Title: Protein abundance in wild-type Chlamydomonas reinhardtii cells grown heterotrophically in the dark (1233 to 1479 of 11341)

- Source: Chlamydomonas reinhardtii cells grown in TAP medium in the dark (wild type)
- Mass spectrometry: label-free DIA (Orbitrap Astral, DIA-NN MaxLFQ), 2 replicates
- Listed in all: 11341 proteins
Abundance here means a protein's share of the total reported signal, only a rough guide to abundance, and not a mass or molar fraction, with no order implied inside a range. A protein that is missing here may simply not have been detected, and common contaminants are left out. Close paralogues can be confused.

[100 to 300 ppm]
{"symbol": "CHLRE_02g077100v5", "protein": "Glutamate--cysteine ligase"}
{"symbol": "CHLRE_02g079800v5", "protein": "Uncharacterized protein"}
{"symbol": "CHLRE_03g185650v5", "protein": "Cilia- and flagella-associated protein 251"}
{"symbol": "CHLRE_05g232200v5", "protein": "NADH:ubiquinone reductase (non-electrogenic)"}
{"symbol": "CHLRE_06g251400v5", "protein": "Uncharacterized protein"}
{"symbol": "CHLRE_06g267200v5", "protein": "NADH:ubiquinone oxidoreductase 20,9 kD-like subunit"}
{"symbol": "CHLRE_06g275050v5", "protein": "folate gamma-glutamyl hydrolase"}
{"symbol": "CHLRE_06g296500v5", "protein": "Uncharacterized protein"}
{"symbol": "CHLRE_06g306850v5", "protein": "RNA helicase"}
{"symbol": "CHLRE_06g308600v5", "protein": "Uncharacterized protein"}
{"symbol": "CHLRE_08g358540v5", "protein": "YdbS-like PH domain-containing protein"}
{"symbol": "CHLRE_08g382800v5", "protein": "Uncharacterized protein"}
{"symbol": "CHLRE_10g439150v5", "protein": "AAA+ ATPase domain-containing protein"}
{"symbol": "CHLRE_10g441200v5", "protein": "HTH La-type RNA-binding domain-containing protein"}
{"symbol": "CHLRE_10g456750v5", "protein": "GST N-terminal domain-containing protein"}
{"symbol": "CHLRE_10g459500v5", "protein": "Nucleolar GTP-binding protein 1"}
{"symbol": "CHLRE_11g467773v5", "protein": "Uncharacterized protein"}
{"symbol": "CHLRE_11g479250v5", "protein": "Uncharacterized protein"}
{"symbol": "CHLRE_12g532800v5", "protein": "SET domain-containing protein"}
{"symbol": "CHLRE_12g541600v5", "protein": "Ysc84 actin-binding domain-containing protein"}
{"symbol": "CHLRE_14g620300v5", "protein": "anthranilate synthase"}
{"symbol": "CHLRE_15g635650v5", "protein": "SAP domain-containing protein"}
{"symbol": "CHLRE_15g639056v5", "protein": "SET domain-containing protein"}
{"symbol": "CHLRE_16g661550v5", "protein": "Uncharacterized protein"}
{"symbol": "CHLRE_16g676450v5", "protein": "Uncharacterized protein"}
{"symbol": "CHLRE_17g699000v5", "protein": "Phosphate acetyltransferase"}
{"symbol": "CHLRE_17g742100v5", "protein": "Uncharacterized protein"}
{"symbol": "CHLRE_17g742300v5", "protein": "glutathione transferase"}
{"symbol": "CHLRE_18g749497v5", "protein": "phosphoribosylamine--glycine ligase"}

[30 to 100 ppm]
{"gene": "CHLRE_01g007700v5", "protein name": "Cytosol aminopeptidase domain-containing protein"}
{"gene": "CHLRE_01g007850v5", "protein name": "Uncharacterized protein"}
{"gene": "CHLRE_01g009350v5", "protein name": "Agmatine deiminase"}
{"gene": "CHLRE_01g009950v5", "protein name": "Uncharacterized protein"}
{"gene": "CHLRE_01g012150v5", "protein name": "peptidylprolyl isomerase"}
{"gene": "CHLRE_01g014050v5", "protein name": "C3H1-type domain-containing protein"}
{"gene": "CHLRE_01g014350v5", "protein name": "Glutaredoxin-dependent peroxiredoxin"}
{"gene": "CHLRE_01g015600v5", "protein name": "TOG domain-containing protein"}
{"gene": "CHLRE_01g016050v5", "protein name": "MPN domain-containing protein"}
{"gene": "CHLRE_01g020950v5", "protein name": "Ribosome biogenesis regulatory protein"}
{"gene": "CHLRE_01g022500v5", "protein name": "Uncharacterized protein"}
{"gene": "CHLRE_01g028200v5", "protein name": "RNA helicase"}
{"gene": "CHLRE_01g029650v5", "protein name": "Vacuolar protein sorting-associated protein 35"}
{"gene": "CHLRE_01g032700v5", "protein name": "Uncharacterized protein"}
{"gene": "CHLRE_01g034000v5", "protein name": "Importin N-terminal domain-containing protein"}
{"gene": "CHLRE_01g035350v5", "protein name": "enoyl-[acyl-carrier-protein] reductase"}
{"gene": "CHLRE_01g038650v5", "protein name": "RRM domain-containing protein"}
{"gene": "CHLRE_01g046652v5", "protein name": "tRNA-binding domain-containing protein"}
{"gene": "CHLRE_01g047550v5", "protein name": "Uncharacterized protein"}
{"gene": "CHLRE_02g077350v5", "protein name": "Histidinol dehydrogenase, chloroplastic"}
{"gene": "CHLRE_02g084350v5", "protein name": "GDT1 family protein"}
{"gene": "CHLRE_02g085900v5", "protein name": "Inositol-1-monophosphatase"}
{"gene": "CHLRE_02g086600v5", "protein name": "Uncharacterized protein"}
{"gene": "CHLRE_02g087950v5", "protein name": "methionine--tRNA ligase"}
{"gene": "CHLRE_02g088400v5", "protein name": "PDZ domain-containing protein"}
{"gene": "CHLRE_02g089450v5", "protein name": "Hydroxyproline-rich glycoprotein"}
{"gene": "CHLRE_02g091700v5", "protein name": "RIB72 protein"}
{"gene": "CHLRE_02g092350v5", "protein name": "Uncharacterized protein"}
{"gene": "CHLRE_02g095077v5", "protein name": "CBS domain-containing protein"}
{"gene": "CHLRE_02g095150v5", "protein name": "Pherophorin domain-containing protein"}
{"gene": "CHLRE_02g097500v5", "protein name": "Protein kinase domain-containing protein"}
{"gene": "CHLRE_02g098850v5", "protein name": "FAD/NAD(P)-binding domain-containing protein"}
{"gene": "CHLRE_02g101950v5", "protein name": "RRM domain-containing protein"}
{"gene": "CHLRE_02g107200v5", "protein name": "Uncharacterized protein"}
{"gene": "CHLRE_02g107450v5", "protein name": "sulfate adenylyltransferase"}
{"gene": "CHLRE_02g107850v5", "protein name": "Uncharacterized protein"}
{"gene": "CHLRE_02g116250v5", "protein name": "GatB/YqeY domain-containing protein"}
{"gene": "CHLRE_02g142351v5", "protein name": "Thioredoxin domain-containing protein"}
{"gene": "CHLRE_02g143000v5", "protein name": "Glycerol-3-phosphate acyltransferase, chloroplastic"}
{"gene": "CHLRE_02g143567v5", "protein name": "Uncharacterized protein"}
{"gene": "CHLRE_03g155750v5", "protein name": "C-type lectin domain-containing protein"}
{"gene": "CHLRE_03g164300v5", "protein name": "Uncharacterized protein"}
{"gene": "CHLRE_03g167051v5", "protein name": "glutaminase"}
{"gene": "CHLRE_03g168700v5", "protein name": "Phosphoglycolate phosphatase"}
{"gene": "CHLRE_03g169150v5", "protein name": "RRM domain-containing protein"}
{"gene": "CHLRE_03g171950v5", "protein name": "phosphoenolpyruvate carboxylase"}
{"gene": "CHLRE_03g172850v5", "protein name": "Cysteine synthase"}
{"gene": "CHLRE_03g177900v5", "protein name": "Metaxin"}
{"gene": "CHLRE_03g180300v5", "protein name": "Uncharacterized protein"}
{"gene": "CHLRE_03g183400v5", "protein name": "Uncharacterized protein"}
{"gene": "CHLRE_03g194517v5", "protein name": "CCHC-type domain-containing protein"}
{"gene": "CHLRE_03g197000v5", "protein name": "Ribosome production factor 2 homolog"}
{"gene": "CHLRE_03g199423v5", "protein name": "Dihydroorotate dehydrogenase (quinone), mitochondrial"}
{"gene": "CHLRE_03g206450v5", "protein name": "Uncharacterized protein"}
{"gene": "CHLRE_03g206550v5", "protein name": "Uncharacterized protein"}
{"gene": "CHLRE_03g206929v5", "protein name": "Peptidase M50 domain-containing protein"}
{"gene": "CHLRE_03g213313v5", "protein name": "Uncharacterized protein"}
{"gene": "CHLRE_04g214501v5", "protein name": "polyribonucleotide nucleotidyltransferase"}
{"gene": "CHLRE_04g216100v5", "protein name": "Lactoylglutathione lyase"}
{"gene": "CHLRE_04g218100v5", "protein name": "Uncharacterized protein"}
{"gene": "CHLRE_04g218700v5", "protein name": "Translation initiation factor IF-1, chloroplastic"}
{"gene": "CHLRE_04g219950v5", "protein name": "RRM domain-containing protein"}
{"gene": "CHLRE_04g220350v5", "protein name": "V-type proton ATPase subunit a"}
{"gene": "CHLRE_04g224750v5", "protein name": "Uncharacterized protein"}
{"gene": "CHLRE_04g230732v5", "protein name": "Sulfotransferase"}
{"gene": "CHLRE_05g232002v5", "protein name": "Acyl-coenzyme A oxidase"}
{"gene": "CHLRE_05g232750v5", "protein name": "non-specific serine/threonine protein kinase"}
{"gene": "CHLRE_05g238687v5", "protein name": "Pherophorin domain-containing protein"}
{"gene": "CHLRE_05g241350v5", "protein name": "ABC transporter domain-containing protein"}
{"gene": "CHLRE_05g241750v5", "protein name": "Protein-serine/threonine kinase"}
{"gene": "CHLRE_05g242350v5", "protein name": "P-type Ca(2+) transporter"}
{"gene": "CHLRE_05g246900v5", "protein name": "Sulfocyanin-like C-terminal domain-containing protein"}
{"gene": "CHLRE_06g252450v5", "protein name": "Uncharacterized protein"}
{"gene": "CHLRE_06g260450v5", "protein name": "Uncharacterized protein"}
{"gene": "CHLRE_06g261500v5", "protein name": "GST N-terminal domain-containing protein"}
{"gene": "CHLRE_06g261700v5", "protein name": "Ribosome assembly factor mrt4"}
{"gene": "CHLRE_06g273750v5", "protein name": "ABC transporter domain-containing protein"}
{"gene": "CHLRE_06g278221v5", "protein name": "Uncharacterized protein"}
{"gene": "CHLRE_06g278255v5", "protein name": "Uncharacterized protein"}
{"gene": "CHLRE_06g280650v5", "protein name": "Uncharacterized protein"}
{"gene": "CHLRE_06g280850v5", "protein name": "Proteasome subunit beta"}
{"gene": "CHLRE_06g291850v5", "protein name": "Uncharacterized protein"}
{"gene": "CHLRE_06g295400v5", "protein name": "Mitochondrial carrier protein"}
{"gene": "CHLRE_06g306601v5", "protein name": "anthranilate synthase"}
{"gene": "CHLRE_06g308450v5", "protein name": "Uncharacterized protein"}
{"gene": "CHLRE_06g308950v5", "protein name": "Reticulon-like protein"}
{"gene": "CHLRE_06g311850v5", "protein name": "Haloacid dehalogenase-like hydrolase"}
{"gene": "CHLRE_07g312300v5", "protein name": "Uncharacterized protein"}
{"gene": "CHLRE_07g312900v5", "protein name": "HECT-type E3 ubiquitin transferase"}
{"gene": "CHLRE_07g313450v5", "protein name": "Uncharacterized protein"}
{"gene": "CHLRE_07g319300v5", "protein name": "Uncharacterized protein"}
{"gene": "CHLRE_07g326600v5", "protein name": "protein disulfide-isomerase"}
{"gene": "CHLRE_07g328150v5", "protein name": "protein disulfide-isomerase"}
{"gene": "CHLRE_07g331500v5", "protein name": "ATP-dependent Clp protease proteolytic subunit"}
{"gene": "CHLRE_07g332150v5", "protein name": "Complex 1 LYR protein domain-containing protein"}
{"gene": "CHLRE_07g342200v5", "protein name": "Uncharacterized protein"}
{"gene": "CHLRE_07g342250v5", "protein name": "Prefoldin subunit 2"}
{"gene": "CHLRE_07g350500v5", "protein name": "valine--tRNA ligase"}
{"gene": "CHLRE_07g351700v5", "protein name": "ER membrane protein complex subunit 4"}
{"gene": "CHLRE_07g352350v5", "protein name": "AAA+ ATPase domain-containing protein"}
{"gene": "CHLRE_07g352800v5", "protein name": "tRNA ligase phosphodiesterase domain-containing protein"}
{"gene": "CHLRE_07g353550v5", "protein name": "SUI1 domain-containing protein"}
{"gene": "CHLRE_08g362900v5", "protein name": "PsbP C-terminal domain-containing protein"}
{"gene": "CHLRE_08g364100v5", "protein name": "Uncharacterized protein"}
{"gene": "CHLRE_08g364700v5", "protein name": "RRM domain-containing protein"}
{"gene": "CHLRE_08g368450v5", "protein name": "Ribophorin II"}
{"gene": "CHLRE_08g368500v5", "protein name": "Uncharacterized protein"}
{"gene": "CHLRE_08g370650v5", "protein name": "Glucosamine/galactosamine-6-phosphate isomerase domain-containing protein"}
{"gene": "CHLRE_08g373100v5", "protein name": "Cytochrome P450"}
{"gene": "CHLRE_08g378000v5", "protein name": "DFDF domain-containing protein"}
{"gene": "CHLRE_09g386200v5", "protein name": "RNA-editing substrate-binding complex 6 protein domain-containing protein"}
{"gene": "CHLRE_09g387912v5", "protein name": "Uncharacterized protein"}
{"gene": "CHLRE_09g388500v5", "protein name": "Rubisco LSMT substrate-binding domain-containing protein"}
{"gene": "CHLRE_09g391949v5", "protein name": "Splicing factor U2af large subunit"}
{"gene": "CHLRE_09g392500v5", "protein name": "BAR domain-containing protein"}
{"gene": "CHLRE_09g393765v5", "protein name": "LysM domain-containing protein"}
{"gene": "CHLRE_09g395250v5", "protein name": "Cilia- and flagella-associated protein 36"}
{"gene": "CHLRE_09g400050v5", "protein name": "Uncharacterized protein"}
{"gene": "CHLRE_09g400516v5", "protein name": "TLC domain-containing protein"}
{"gene": "CHLRE_09g402500v5", "protein name": "V-type proton ATPase subunit a"}
{"gene": "CHLRE_09g402812v5", "protein name": "Uncharacterized protein"}
{"gene": "CHLRE_09g402950v5", "protein name": "Armadillo-like repeats domain-containing protein"}
{"gene": "CHLRE_09g406200v5", "protein name": "proline--tRNA ligase"}
{"gene": "CHLRE_09g408300v5", "protein name": "Uncharacterized protein"}
{"gene": "CHLRE_09g414200v5", "protein name": "Uncharacterized protein"}
{"gene": "CHLRE_10g422300v5", "protein name": "thioredoxin-dependent peroxiredoxin"}
{"gene": "CHLRE_10g430450v5", "protein name": "ACT domain-containing protein"}
{"gene": "CHLRE_10g432900v5", "protein name": "NADP-dependent oxidoreductase domain-containing protein"}
{"gene": "CHLRE_10g460050v5", "protein name": "Chloroplast Flu-like protein long form"}
{"gene": "CHLRE_10g465550v5", "protein name": "Clp R domain-containing protein"}
{"gene": "CHLRE_11g467778v5", "protein name": "uracil phosphoribosyltransferase"}
{"gene": "CHLRE_11g474800v5", "protein name": "Ornithine aminotransferase"}
{"gene": "CHLRE_11g479750v5", "protein name": "signal-recognition-particle GTPase"}
{"gene": "CHLRE_12g484200v5", "protein name": "Uncharacterized protein"}
{"gene": "CHLRE_12g489700v5", "protein name": "ornithine carbamoyltransferase"}
{"gene": "CHLRE_12g492950v5", "protein name": "Ribonucleoside-diphosphate reductase"}
{"gene": "CHLRE_12g498450v5", "protein name": "RCC1-like domain-containing protein"}
{"gene": "CHLRE_12g498950v5", "protein name": "C2 domain-containing protein"}
{"gene": "CHLRE_12g500550v5", "protein name": "VWFA domain-containing protein"}
{"gene": "CHLRE_12g503300v5", "protein name": "phosphoribosylaminoimidazole carboxylase"}
{"gene": "CHLRE_12g507150v5", "protein name": "Uncharacterized protein"}
{"gene": "CHLRE_12g512550v5", "protein name": "Uncharacterized protein"}
{"gene": "CHLRE_12g513750v5", "protein name": "Glutaredoxin domain-containing protein"}
{"gene": "CHLRE_12g515150v5", "protein name": "MICOS complex subunit MIC10"}
{"gene": "CHLRE_12g515850v5", "protein name": "DNA sliding clamp PCNA"}
{"gene": "CHLRE_12g517400v5", "protein name": "Uncharacterized protein"}
{"gene": "CHLRE_12g517900v5", "protein name": "Protein translocase subunit SecA"}
{"gene": "CHLRE_12g519050v5", "protein name": "ABM domain-containing protein"}
{"gene": "CHLRE_12g526750v5", "protein name": "RNA-binding protein 8A"}
{"gene": "CHLRE_12g533050v5", "protein name": "CP-type G domain-containing protein"}
{"gene": "CHLRE_12g534250v5", "protein name": "Plastid lipid-associated protein/fibrillin conserved domain-containing protein"}
{"gene": "CHLRE_12g537100v5", "protein name": "valine--tRNA ligase"}
{"gene": "CHLRE_12g549100v5", "protein name": "RRM domain-containing protein"}
{"gene": "CHLRE_12g549852v5", "protein name": "Uncharacterized protein"}
{"gene": "CHLRE_12g558600v5", "protein name": "Uncharacterized protein"}
{"gene": "CHLRE_13g562150v5", "protein name": "Obg-like ATPase 1"}
{"gene": "CHLRE_13g562450v5", "protein name": "Importin N-terminal domain-containing protein"}
{"gene": "CHLRE_13g562475v5", "protein name": "Uncharacterized protein"}
{"gene": "CHLRE_13g584850v5", "protein name": "Uncharacterized protein"}
{"gene": "CHLRE_13g607350v5", "protein name": "Carbonic anhydrase"}
{"gene": "CHLRE_14g610950v5", "protein name": "Proteasome subunit beta"}
{"gene": "CHLRE_14g611200v5", "protein name": "Uncharacterized protein"}
{"gene": "CHLRE_14g613350v5", "protein name": "Ubiquitin fusion degradation protein"}
{"gene": "CHLRE_14g619550v5", "protein name": "Proteasome subunit alpha type-3"}
{"gene": "CHLRE_14g621751v5", "protein name": "UTP-monosaccharide-1-phosphate uridylyltransferase"}
{"gene": "CHLRE_14g625400v5", "protein name": "AAA+ ATPase domain-containing protein"}
{"gene": "CHLRE_14g632775v5", "protein name": "PCI domain-containing protein"}
{"gene": "CHLRE_14g632950v5", "protein name": "CCR4-NOT transcription complex subunit 1"}
{"gene": "CHLRE_15g636050v5", "protein name": "TPM domain-containing protein"}
{"gene": "CHLRE_15g639150v5", "protein name": "Mitochondrial proton/calcium exchanger protein"}
{"gene": "CHLRE_16g652100v5", "protein name": "Methionine aminopeptidase 2"}
{"gene": "CHLRE_16g656250v5", "protein name": "Uncharacterized protein"}
{"gene": "CHLRE_16g657350v5", "protein name": "Uncharacterized protein"}
{"gene": "CHLRE_16g663200v5", "protein name": "cGMP-dependent protein kinase"}
{"gene": "CHLRE_16g663500v5", "protein name": "26S proteasome non-ATPase regulatory subunit 4 homolog"}
{"gene": "CHLRE_16g664400v5", "protein name": "Profilin"}
{"gene": "CHLRE_16g665364v5", "protein name": "Gliding motility related CaM kinase"}
{"gene": "CHLRE_16g665400v5", "protein name": "Small nuclear ribonucleoprotein Sm D1"}
{"gene": "CHLRE_16g669550v5", "protein name": "cysteine-S-conjugate beta-lyase"}
{"gene": "CHLRE_16g670300v5", "protein name": "Suppressor of forked domain-containing protein"}
{"gene": "CHLRE_16g670800v5", "protein name": "Tubulin-specific chaperone A"}
{"gene": "CHLRE_16g674250v5", "protein name": "RRM domain-containing protein"}
{"gene": "CHLRE_16g675958v5", "protein name": "Transmembrane 9 superfamily member"}
{"gene": "CHLRE_16g676650v5", "protein name": "AP-1 complex subunit gamma"}
{"gene": "CHLRE_16g677500v5", "protein name": "Adenylyl-sulfate kinase"}
{"gene": "CHLRE_16g683793v5", "protein name": "Pescadillo homolog"}
{"gene": "CHLRE_16g685400v5", "protein name": "Uncharacterized protein"}
{"gene": "CHLRE_16g688850v5", "protein name": "Major facilitator superfamily (MFS) profile domain-containing protein"}
{"gene": "CHLRE_16g689050v5", "protein name": "Acyl-coenzyme A oxidase"}
{"gene": "CHLRE_16g691552v5", "protein name": "NADH:ubiquinone reductase (non-electrogenic)"}
{"gene": "CHLRE_16g691800v5", "protein name": "Flavodoxin-like domain-containing protein"}
{"gene": "CHLRE_16g693202v5", "protein name": "assimilatory sulfite reductase (ferredoxin)"}
{"gene": "CHLRE_16g693500v5", "protein name": "Hydroxyproline-rich cell wall protein"}
{"gene": "CHLRE_17g696850v5", "protein name": "HVA22-like protein"}
{"gene": "CHLRE_17g702200v5", "protein name": "Uncharacterized protein"}
{"gene": "CHLRE_17g706800v5", "protein name": "Isochorismatase-like domain-containing protein"}
{"gene": "CHLRE_17g725350v5", "protein name": "Glucosidase 2 subunit beta"}
{"gene": "CHLRE_17g727300v5", "protein name": "NADH:flavin oxidoreductase/NADH oxidase N-terminal domain-containing protein"}
{"gene": "CHLRE_17g727700v5", "protein name": "RNA helicase"}
{"gene": "CHLRE_17g737050v5", "protein name": "Rab-GAP TBC domain-containing protein"}
{"gene": "CHLRE_18g750047v5", "protein name": "Uncharacterized protein"}
{"gene": "CHLRE_24g755097v5", "protein name": "ArsA/GET3 Anion-transporting ATPase-like domain-containing protein"}
{"gene": "CLPT4", "protein name": "ATP-dependent Clp protease ATP-binding subunit CLPT4, chloroplastic"}
{"gene": "Cre02.g076900_4532.1.p", "protein name": ""}
{"gene": "Cre02.g113400_4532.1.p", "protein name": ""}
{"gene": "Cre05.g248500_4532.1.p", "protein name": ""}
{"gene": "Cre07.g342150_4532.1.p", "protein name": ""}
{"gene": "Cre08.g364650_4532.1.p", "protein name": ""}
{"gene": "Cre09.g393173_4532.1.p", "protein name": ""}
{"gene": "Cre09.g801026_4532.1.p", "protein name": ""}
{"gene": "Cre09.g801076_4532.1.p", "protein name": ""}
{"gene": "Cre12.g499500_4532.1.p", "protein name": ""}
{"gene": "Cre13.g801527_4532.1.p", "protein name": ""}
{"gene": "Cre16.g801917_4532.1.p", "protein name": ""}
{"gene": "CreCp.g802298_4532.1.p", "protein name": ""}
{"gene": "Q39592", "protein name": "Dynein 16 kDa light chain, flagellar outer arm"}
{"gene": "SSNA1", "protein name": "Microtubule nucleation factor SSNA1"}
{"gene": "YPTC5", "protein name": "GTP-binding protein YPTC5"}